## Sus scrofa PSME3 (Proteasome activator complex subunit 3)

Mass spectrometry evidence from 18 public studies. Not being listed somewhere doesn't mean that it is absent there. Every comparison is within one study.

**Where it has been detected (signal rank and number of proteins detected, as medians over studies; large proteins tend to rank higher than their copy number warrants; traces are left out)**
* pancreatic ductal organoids — #660 of 8300 (1 study)
* IPEC-J2 cells — #460 of 2000 (1 study)
* IPEC-J2 cells (Sus scrofa with Salmonella enterica) — #520 of 2100 (1 study)
* stomach fundus — #790 of 2400 (1 study)
* peripheral blood mononuclear cells — #1200 of 2800 (1 study)
* liver — #1700 of 5600 (1 study)
* endometrium — #1700 of 5100 (1 study)
* jejunum (Sus scrofa domesticus with Porcine epidemic diarrhea virus) — #850 of 1300 (1 study)
* distal colon — #1400 of 3200 (1 study)
* muscle satellite cells — #1300 of 2700 (1 study)
* pancreas — #2100 of 6500 (2 studies, 1500 to 2600)
* jejunum — #1600 of 3500 (1 study)
* granulosa cells — #1800 of 4300 (1 study)
* anterior pituitary cells — #2400 of 6400 (1 study)
* airway leukocytes — #1500 of 2400 (1 study)
* stomach pylorus — #1700 of 3000 (1 study)
* lung — #2700 of 6100 (1 study)
* proximal colon — #2100 of 3500 (1 study)
* kidney — #2200 of 3300 (1 study)
* lung — #2800 of 4600 (1 study)
* left ventricle — #3000 of 5000 (1 study)
* pituitary gland — #3400 of 6400 (1 study)
* right atrium — #3300 of 5200 (1 study)
* left atrium — #3400 of 5200 (1 study)
* right ventricle — #3300 of 5000 (1 study)